## Uncharacterized protein (VDAC3), Cavia porcellus [H0VH21]

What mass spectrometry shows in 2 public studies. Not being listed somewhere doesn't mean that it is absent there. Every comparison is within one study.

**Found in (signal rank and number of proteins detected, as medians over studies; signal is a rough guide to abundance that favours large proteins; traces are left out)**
cochlea; no. 300 of 1300 (1 study)
retina; no. 1100 of 6600 (1 study)
choroid; no. 1100 of 6700 (1 study)
sclera; no. 1300 of 6100 (1 study)